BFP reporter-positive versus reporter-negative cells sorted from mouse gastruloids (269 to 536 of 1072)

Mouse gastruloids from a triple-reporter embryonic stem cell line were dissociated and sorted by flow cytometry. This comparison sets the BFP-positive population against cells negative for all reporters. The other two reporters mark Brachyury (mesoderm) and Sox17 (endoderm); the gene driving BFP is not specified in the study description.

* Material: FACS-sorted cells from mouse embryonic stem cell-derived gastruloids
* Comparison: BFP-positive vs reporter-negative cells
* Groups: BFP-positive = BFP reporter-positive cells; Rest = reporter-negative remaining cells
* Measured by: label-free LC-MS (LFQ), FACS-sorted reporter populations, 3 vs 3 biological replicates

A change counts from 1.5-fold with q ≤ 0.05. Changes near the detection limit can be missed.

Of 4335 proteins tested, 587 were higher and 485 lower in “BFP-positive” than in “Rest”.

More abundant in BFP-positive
DNA dC->dU-editing enzyme APOBEC-3 (Apobec3): 3.3x, 3/3 agree; Smoothelin-like protein 2 (Smtnl2): 3.3x, 3/3 agree; RNA polymerase I-specific transcription initiation factor RRN3 (Rrn3): 3.2x, 3/3 agree; Alkaline phosphatase, tissue-nonspecific isozyme (Alpl): 3.2x, 3/3 agree; 1-phosphatidylinositol 4,5-bisphosphate phosphodiesterase beta-3 (Plcb3): 3.2x, 3/3 agree; Glucosamine-6-phosphate deaminase 1 (Gnpda1): 3.2x, 3/3 agree; Metastasis-associated protein MTA3 (Mta3): 3.2x, 3/3 agree; Tubulin alpha-4A chain (Tuba4a): 3.2x, 3/3 agree; Sorbitol dehydrogenase (Sord): 3.1x, 3/3 agree; Flavin reductase (NADPH) (Blvrb): 3.1x, 3/3 agree; Cytosolic arginine sensor for mTORC1 subunit 1 (Castor1): 3.1x, 3/3 agree; Long-chain-fatty-acid--CoA ligase 1 (Acsl1): 3x, 3/3 agree.
Nuclear factor NF-kappa-B p105 subunit (Nfkb1): 3x, 2/2 agree; Superoxide dismutase [Mn], mitochondrial (Sod2): 3x, 3/3 agree; GTPase ERas (Eras): 3x, 3/3 agree; RNA-binding protein with multiple splicing 2 (Rbpms2): 2.9x, 3/3 agree; Coiled-coil-helix-coiled-coil-helix domain-containing protein 2 (Chchd2): 2.9x, 3/3 agree; DnaJ homolog subfamily C member 21 (Dnajc21): 2.9x, 3/3 agree; Recombining binding protein suppressor of hairless (Rbpj): 2.9x, 3/3 agree; IQ motif containing GTPase activating protein 3 (Iqgap3): 2.9x, 3/3 agree; Annexin A7 (Anxa7): 2.8x, 3/3 agree; Lysine-specific demethylase 5B (Kdm5b): 2.8x, 3/3 agree; Cingulin (Cgn): 2.8x, 3/3 agree; SUN domain-containing protein 1 (Sun1): 2.8x, 3/3 agree.
Cystatin-B (Cstb): 2.8x, 3/3 agree; 55 kDa erythrocyte membrane protein (Mpp1): 2.8x, 3/3 agree; Glutamate--cysteine ligase regulatory subunit (Gclm): 2.7x, 3/3 agree; Glutathione peroxidase 1 (Gpx1): 2.7x, 3/3 agree; Protein Niban 2 (Niban2): 2.7x, 3/3 agree; Centromere protein V (Cenpv): 2.7x, 3/3 agree; Aminomethyltransferase, mitochondrial (Amt): 2.6x, 3/3 agree; CDGSH iron-sulfur domain-containing protein 1 (Cisd1): 2.6x, 3/3 agree; Medium-chain specific acyl-CoA dehydrogenase, mitochondrial (Acadm): 2.6x, 3/3 agree; Twinfilin-2 (Twf2): 2.6x, 3/3 agree; Tensin-3 (Tns3): 2.5x, 3/3 agree; Telomere-associated protein RIF1 (Rif1): 2.5x, 3/3 agree.
Glutathione S-transferase A4 (Gsta4): 2.5x, 3/3 agree; DnaJ homolog subfamily B member 6 (Dnajb6): 2.5x, 3/3 agree; Metal-response element-binding transcription factor 2 (Mtf2): 2.5x, 3/3 agree; Enoyl-CoA hydratase domain-containing protein 2, mitochondrial (Echdc2): 2.5x, 3/3 agree; Ribosomal protein S6 kinase alpha-1 (Rps6ka1): 2.5x, 3/3 agree; Centrosomal protein of 55 kDa (Cep55): 2.5x, 3/3 agree; Titin (Ttn): 2.5x, 3/3 agree; G2/mitotic-specific cyclin-B1 (Ccnb1): 2.5x, 3/3 agree; Aldehyde dehydrogenase, mitochondrial (Aldh2): 2.5x, 3/3 agree; Histone H2A.J (H2aj/Hist1h2ap/Hist1h2ao/…): 2.5x, 3/3 agree; 3'(2'),5'-bisphosphate nucleotidase 1 (Bpnt1): 2.4x, 3/3 agree; Protein diaphanous homolog 1 (Diaph1): 2.4x, 3/3 agree.
Transcription elongation factor, mitochondrial (Tefm): 2.4x, 3/3 agree; Separin (Espl1): 2.4x, 3/3 agree; Endoribonuclease LACTB2 (Lactb2): 2.4x, 3/3 agree; Grancalcin (Gca): 2.4x, 3/3 agree; Histone-lysine N-methyltransferase, H3 lysine-36 specific (Nsd1): 2.4x, 3/3 agree; Queuosine 5'-phosphate N-glycosylase/hydrolase (QNG1): 2.4x, 3/3 agree; Cytokine receptor-like factor 3 (Crlf3): 2.4x, 3/3 agree; Protein enabled homolog (Enah): 2.4x, 3/3 agree; Folylpolyglutamate synthase, mitochondrial (Fpgs): 2.4x, 3/3 agree; Lysine-specific demethylase 3A (Kdm3a): 2.4x, 3/3 agree; Sphingolipid delta(4)-desaturase DES1 (Degs1): 2.4x, 2/2 agree; Glutamate dehydrogenase 1, mitochondrial (Glud1): 2.4x, 3/3 agree.
Probable helicase with zinc finger domain (Helz): 2.4x, 3/3 agree; UDP-glucose 6-dehydrogenase (Ugdh): 2.4x, 3/3 agree; Heat shock protein HSP 90-alpha (Hsp90aa1): 2.4x, 3/3 agree; BAG family molecular chaperone regulator 3 (Bag3): 2.3x, 3/3 agree; DNA (cytosine-5)-methyltransferase 3A (Dnmt3a): 2.3x, 3/3 agree; Kinesin-like protein KIF23 (Kif23): 2.3x, 3/3 agree; Perilipin-3 (Plin3): 2.3x, 3/3 agree; Calmodulin-regulated spectrin-associated protein 3 (Camsap3): 2.3x, 3/3 agree; Zinc finger protein 428 (Znf428): 2.3x, 3/3 agree; Beta-hexosaminidase subunit beta (Hexb): 2.3x, 3/3 agree; Histone acetyltransferase KAT7 (Kat7): 2.3x, 3/3 agree; Protein dpy-30 homolog (Dpy30): 2.3x, 3/3 agree.
Junction plakoglobin (Jup): 2.3x, 3/3 agree; Eukaryotic translation elongation factor 1 epsilon-1 (Eef1e1): 2.3x, 3/3 agree; Transcription elongation factor A protein 3 (Tcea3): 2.3x, 3/3 agree; DNA mismatch repair protein Msh6 (Msh6): 2.3x, 3/3 agree; Scm polycomb group protein-like 2 (Scml2): 2.2x, 3/3 agree; Tyrosine-protein kinase SYK (Syk): 2.2x, 3/3 agree; Pleckstrin homology domain-containing family F member 2 (Plekhf2): 2.2x, 3/3 agree; RING finger protein 17 (Rnf17): 2.2x, 3/3 agree; Cysteine and glycine-rich protein 2 (Csrp2): 2.2x, 3/3 agree.

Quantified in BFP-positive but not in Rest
TU4 isoform A (Triml2): 3/3 replicates; Ensconsin (Map7): 3/3 replicates; Probable RNA polymerase II nuclear localization protein SLC7A6OS (Slc7a6os): 3/3 replicates; Ribonuclease 3 (Drosha): 3/3 replicates; Ribonuclease P protein subunit p25 (Rpp25): 3/3 replicates; Nurim (Nrm): 3/3 replicates; Myoferlin (Myof): 3/3 replicates; Meiotic nuclear division protein 1 homolog (Mnd1): 3/3 replicates; Arsenite methyltransferase (As3mt): 3/3 replicates; Small ribosomal subunit protein uS3m (Mrps24): 3/3 replicates; LIM domain-containing protein ajuba (Ajuba): 3/3 replicates; Ecto-NOX disulfide-thiol exchanger 1 (Enox1): 3/3 replicates; 2'-5'-oligoadenylate synthase 1A (Oas1a): 3/3 replicates; DEP domain-containing mTOR-interacting protein (Deptor): 3/3 replicates; Myeloid-associated differentiation marker (Myadm): 3/3 replicates; LINE-1 retrotransposable element ORF1 protein (L1Md-Tf29): 3/3 replicates; Epoxide hydrolase 1 (Ephx1): 3/3 replicates; R86 (Serpinb9b): 3/3 replicates; Iron-sulfur cluster assembly enzyme ISCU (Iscu): 3/3 replicates; Protein NDRG2 (Ndrg2): 3/3 replicates; Threonylcarbamoyl-AMP synthase (Yrdc): 3/3 replicates; Basal cell adhesion molecule (Bcam): 3/3 replicates; UDP-GlcNAc:betaGal beta-1,3-N-acetylglucosaminyltransferase 7 (B3gnt7): 3/3 replicates; Epithelial cell adhesion molecule (Epcam): 3/3 replicates; Lysosomal phospholipase A and acyltransferase (Pla2g15): 3/3 replicates; Phosphatidylinositol-3,5-bisphosphate 3-phosphatase MTMR3 (Mtmr3): 3/3 replicates; TELO2-interacting protein 1 homolog (Tti1): 3/3 replicates; Thioredoxin-interacting protein (Txnip): 3/3 replicates.
DNA-directed RNA polymerase III subunit RPC4 (Polr3d): 3/3 replicates; Zinc finger MYM-type protein 3 (Zmym3): 3/3 replicates; Zinc finger protein-like 1 (Zfpl1): 3/3 replicates; Required for excision 1-B domain-containing protein (Rex1bd): 3/3 replicates; Cell division cycle-associated protein 3 (Cdca3): 3/3 replicates; Nonsense-mediated mRNA decay factor SMG7 (Smg7): 3/3 replicates; Dystrophin (Dmd): 3/3 replicates; Baculoviral IAP repeat-containing protein 5 (Birc5): 3/3 replicates; PAN2-PAN3 deadenylation complex catalytic subunit Pan2 (Pan2): 3/3 replicates; BCL2/adenovirus E1B 19 kDa protein-interacting protein 3 (Bnip3): 3/3 replicates; Serine/threonine-protein kinase ULK1 (Ulk1): 3/3 replicates; Leucine-rich repeat protein 1 (Lrr1): 3/3 replicates; Zinc finger protein 809 (Zfp809): 3/3 replicates; Chromatin-remodeling ATPase INO80 (Ino80): 3/3 replicates; Unconventional myosin-Ie (Myo1e): 3/3 replicates; Homeobox protein SIX4 (Six4): 3/3 replicates; Trafficking protein particle complex subunit 11 (Trappc11): 3/3 replicates; Cyclic AMP-dependent transcription factor ATF-1 (Atf1): 3/3 replicates; Melanoregulin (Mreg): 3/3 replicates; Galactose-1-phosphate uridylyltransferase (Galt): 3/3 replicates; Sortilin-related receptor (Sorl1): 3/3 replicates; Phosphatidylinositol 5-phosphate 4-kinase type-2 gamma (Pip4k2c): 3/3 replicates; Flt3-interacting zinc finger protein 1 (Fiz1): 3/3 replicates; Chromodomain Y-like protein (Cdyl): 3/3 replicates; Dead end protein homolog 1 (Dnd1): 3/3 replicates; NAD kinase (Nadk): 3/3 replicates; Ras association (RalGDS/AF-6) and pleckstrin homology domains 1 (Raph1): 3/3 replicates; Shugoshin 2A (Sgo2a): 3/3 replicates.
Bone marrow stromal antigen 2 (Bst2): 3/3 replicates; Splicing factor Cactin (Cactin): 3/3 replicates; Rho GTPase-activating protein 5 (Arhgap5): 3/3 replicates; Methylcytosine dioxygenase TET1 (Tet1): 3/3 replicates; Histone-lysine N-methyltransferase EZH1 (Ezh1): 3/3 replicates; Phosphatidylinositol 4-kinase type 2-alpha (Pi4k2a): 3/3 replicates; SHC SH2 domain-binding protein 1 (Shcbp1): 3/3 replicates; Receptor-interacting serine/threonine-protein kinase 3 (Ripk3): 3/3 replicates; TBC1 domain family member 10B (Tbc1d10b): 3/3 replicates; Ubiquitin carboxyl-terminal hydrolase 16 (Usp16): 3/3 replicates; Activating signal cointegrator 1 complex subunit 2 (Ascc2): 3/3 replicates; Rho guanine nucleotide exchange factor 18 (Arhgef18): 3/3 replicates; Patatin-like phospholipase domain-containing protein 6 (Pnpla6): 3/3 replicates; Triacylglycerol hydrolase DDHD2 (Ddhd2): 3/3 replicates; Ubiquitin carboxyl-terminal hydrolase 37 (Usp37): 3/3 replicates; Syntaxin-3 (Stx3): 3/3 replicates; AN1-type zinc finger protein 1 (Zfand1): 3/3 replicates; Endoplasmic reticulum lectin 1 (Erlec1): 3/3 replicates; Plastin-1 (Pls1): 3/3 replicates; Ran guanine nucleotide release factor (Rangrf): 3/3 replicates; Uncharacterized protein (Zfp997): 3/3 replicates; Aldehyde dehydrogenase X, mitochondrial (Aldh1b1): 3/3 replicates; RAC-beta serine/threonine-protein kinase (Akt2): 3/3 replicates; Peroxisomal ATPase PEX6 (Pex6): 3/3 replicates; BRCA1-associated RING domain protein 1 (Bard1): 3/3 replicates.

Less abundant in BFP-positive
Bromodomain-containing protein 7 (Brd7): 2.4x, 3/3 agree; Tropomyosin beta chain (Tpm2): 2.4x, 2/2 agree; Brain acid soluble protein 1 (Basp1): 2.4x, 3/3 agree; AT-rich interactive domain-containing protein 3B (Arid3b): 2.4x, 3/3 agree; RNA-binding protein 4 (Rbm4): 2.4x, 3/3 agree; Microtubule-associated protein 1B (Map1b): 2.4x, 3/3 agree; Mannosyl-oligosaccharide glucosidase (Mogs): 2.4x, 3/3 agree; Heat shock 70 kDa protein 4L (Hspa4l): 2.4x, 2/2 agree; Vesicle-associated membrane protein 3 (Vamp3): 2.3x, 3/3 agree; Four and a half LIM domains protein 1 (Fhl1): 2.3x, 3/3 agree; Protein 4.1 (Epb41): 2.3x, 3/3 agree; DBIRD complex subunit ZNF326 (Znf326): 2.3x, 3/3 agree; Periphilin-1 (Pphln1): 2.3x, 3/3 agree; Tyrosine-protein phosphatase non-receptor type 14 (Ptpn14): 2.3x, 3/3 agree; Inactive tyrosine-protein kinase 7 (Ptk7): 2.3x, 3/3 agree; Coxsackievirus and adenovirus receptor homolog (Cxadr): 2.3x, 3/3 agree; Protein O-glucosyltransferase 2 (Poglut2): 2.3x, 3/3 agree; Poly(rC)-binding protein 4 (Pcbp4): 2.3x, 3/3 agree; Mitochondrial dicarboxylate carrier (Slc25a10): 2.3x, 2/2 agree; Nuclear receptor subfamily 6 group A member 1 (Nr6a1): 2.3x, 2/2 agree; Nucleobindin-2 (Nucb2): 2.3x, 3/3 agree; Trinucleotide repeat-containing gene 6A protein (Tnrc6a): 2.3x, 3/3 agree; Reticulon-3 (Rtn3): 2.3x, 3/3 agree; General transcription factor II-I (Gtf2i): 2.3x, 3/3 agree; Thioredoxin-related transmembrane protein 1 (Tmx1): 2.2x, 3/3 agree; Aspartyl/asparaginyl beta-hydroxylase (Asph): 2.2x, 3/3 agree.
1,5-anhydro-D-fructose reductase (Akr1e2): 2.2x, 2/2 agree; N(G),N(G)-dimethylarginine dimethylaminohydrolase 1 (Ddah1): 2.2x, 3/3 agree; Insulin-like growth factor 2 mRNA-binding protein 3 (Igf2bp3): 2.2x, 3/3 agree; Gephyrin (Gphn): 2.2x, 3/3 agree; Transcriptional regulator protein Pur-beta (Purb): 2.2x, 3/3 agree; Caldesmon 1 (Cald1): 2.2x, 3/3 agree; Dehydrogenase/reductase SDR family member 13 (Dhrs13): 2.2x, 3/3 agree; RING finger protein 214 (Rnf214): 2.2x, 3/3 agree; Proteasome adapter and scaffold protein ECM29 (Ecpas): 2.2x, 3/3 agree; Cytoskeleton-associated protein 4 (Ckap4): 2.2x, 3/3 agree; PCNA-associated factor (Pclaf): 2.1x, 3/3 agree; Peptidyl-prolyl cis-trans isomerase FKBP10 (Fkbp10): 2.1x, 3/3 agree; C-terminal-binding protein 1 (Ctbp1): 2.1x, 3/3 agree; Nucleoredoxin (Nxn): 2.1x, 3/3 agree; High mobility group protein B3 (Hmgb3): 2.1x, 3/3 agree; Zinc finger CCHC domain-containing protein 3 (Zcchc3): 2.1x, 3/3 agree; Tetraspanin-6 (Tspan6): 2.1x, 2/2 agree; DCN1-like protein 1 (Dcun1d1): 2.1x, 3/3 agree; Synaptophysin-like protein 1 (Sypl1): 2.1x, 3/3 agree; Centrosomal protein of 97 kDa (Cep97): 2.1x, 3/3 agree; NADH dehydrogenase [ubiquinone] 1 alpha subcomplex assembly factor 2 (Ndufaf2): 2.1x, 2/2 agree; High mobility group protein 20A (Hmg20a): 2.1x, 3/3 agree; Chloride intracellular channel protein 1 (Clic1): 2.1x, 3/3 agree; BAR/IMD domain-containing adapter protein 2-like 1 (Baiap2l1): 2.1x, 2/2 agree; Histone-lysine N-methyltransferase EHMT1 (Ehmt1): 2.1x, 3/3 agree; Ptms protein (Ptms): 2.1x, 3/3 agree.
Zinc finger protein 41 (Zfp41): 2x, 3/3 agree; E3 ubiquitin-protein ligase TRIM32 (Trim32): 2x, 3/3 agree; Allograft inflammatory factor 1-like (Aif1l): 2x, 3/3 agree; CYFIP-related Rac1 interactor A (Cyria): 2x, 2/2 agree; Fibronectin type-III domain-containing protein 3A (Fndc3a): 2x, 3/3 agree; Cell division cycle protein 16 homolog (Cdc16): 2x, 3/3 agree; cAMP-dependent protein kinase catalytic subunit beta (Prkacb): 2x, 3/3 agree; Myc box-dependent-interacting protein 1 (Bin1): 2x, 3/3 agree; 3-oxoacyl-[acyl-carrier-protein] reductase (Cbr4): 2x, 3/3 agree; tRNA wybutosine-synthesizing protein 4 (Lcmt2): 2x, 2/2 agree; Protein phosphatase 3 catalytic subunit alpha (Ppp3ca): 2x, 3/3 agree; Intraflagellar transport protein 22 homolog (Ift22): 2x, 2/2 agree; Myosin, light chain 12A, regulatory, non-sarcomeric (Myl12a): 2x, 2/2 agree; DnaJ homolog subfamily C member 10 (Dnajc10): 2x, 3/3 agree; Delta-1-pyrroline-5-carboxylate synthase (Aldh18a1): 2x, 3/3 agree; Heterogeneous nuclear ribonucleoprotein H3 (Hnrnph3): 1.9x, 3/3 agree; Band 4.1-like protein 5 (Epb41l5): 1.9x, 3/3 agree; ER membrane protein complex subunit 2 (Emc2): 1.9x, 3/3 agree; Sterol-4-alpha-carboxylate 3-dehydrogenase, decarboxylating (Nsdhl): 1.9x, 3/3 agree; Golgi-resident adenosine 3',5'-bisphosphate 3'-phosphatase (Bpnt2): 1.9x, 3/3 agree; Stearoyl-CoA desaturase 2 (Scd2/Scd3): 1.9x, 3/3 agree; Alpha-parvin (Parva): 1.9x, 2/2 agree; Astrocytic phosphoprotein PEA-15 (Pea15): 1.9x, 2/2 agree; Cytoplasmic dynein 1 light intermediate chain 2 (Dync1li2): 1.9x, 3/3 agree; EF-hand domain-containing protein D2 (Efhd2): 1.9x, 3/3 agree; Dolichyl-diphosphooligosaccharide--protein glycosyltransferase subunit TUSC3 (Tusc3): 1.9x, 2/2 agree.
Ubiquilin-2 (Ubqln2): 1.9x, 3/3 agree; RNA helicase (Ddx19b): 1.9x, 3/3 agree.

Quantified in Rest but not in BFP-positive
TAF6-like RNA polymerase II p300/CBP-associated factor-associated factor 65 kDa subunit 6L (Taf6l): 3/3 replicates; Y+L amino acid transporter 2 (Slc7a6): 3/3 replicates; (3R)-3-hydroxyacyl-CoA dehydrogenase (Hsd17b8): 3/3 replicates; Vang-like protein 2 (Vangl2): 3/3 replicates; Adenylyl cyclase-associated protein 2 (Cap2): 3/3 replicates; Zinc finger protein 503 (Znf503): 3/3 replicates; Retinoblastoma-like protein 1 (Rbl1): 3/3 replicates; Tyrosine-protein phosphatase non-receptor type 13 (Ptpn13): 3/3 replicates; FRAT3 (Peg12): 3/3 replicates; Insulin-like growth factor 1 receptor (Igf1r): 3/3 replicates; Ncbp2 antisense 2 (head to head) (Ncbp2as2): 3/3 replicates; Zinc finger E-box-binding homeobox 2 (Zeb2): 3/3 replicates; Tyrosine-protein phosphatase non-receptor type 9 (Ptpn9): 3/3 replicates; Dehydrogenase/reductase SDR family member 7 (Dhrs7): 3/3 replicates; Matrix-remodeling-associated protein 7 (Mxra7): 3/3 replicates; Protein OS-9 (Os9): 3/3 replicates; Choline/ethanolamine kinase (Chkb): 3/3 replicates.
Ras-related protein Rab-28 (Rab28): 3/3 replicates; TBC1 domain family member 4 (Tbc1d4): 3/3 replicates; Kinesin-like protein KIF1A (Kif1a): 3/3 replicates; Serine/threonine-protein kinase Nek1 (Nek1): 3/3 replicates; Heat shock 70 kDa protein 12A (Hspa12a): 3/3 replicates; Cytoplasmic FMR1-interacting protein 2 (Cyfip2): 3/3 replicates; YY1-associated factor 2 (Yaf2): 3/3 replicates; Protein DGCR6 (Dgcr6): 3/3 replicates; Protein fem-1 homolog B (Fem1b): 3/3 replicates.